# TG 16:0_28:2

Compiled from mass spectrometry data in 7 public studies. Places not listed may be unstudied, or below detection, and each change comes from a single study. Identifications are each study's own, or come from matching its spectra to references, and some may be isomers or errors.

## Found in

• blood plasma (Homo sapiens): 3 studies
• blood serum (Homo sapiens): 1 study
• MCF-7 cells (Homo sapiens): 1 study
• T-47D cells (Homo sapiens): 1 study
• liver (Mus musculus): 1 study

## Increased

• TLR4 ligand (48 h) vs no ligand, both preloaded with acetylated LDL, in bone marrow-derived macrophages from male C57BL/6J mice: quantified only in TLR4 + AcLDL (n=4)
• TLR7 ligand (48 h) vs no ligand, both preloaded with acetylated LDL, in bone marrow-derived macrophages from male C57BL/6J mice: quantified only in TLR7 + AcLDL (n=4)

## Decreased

• chronic 10% CCl4 vs olive oil control, in liver of adult male mice: 4.2-fold (n=6)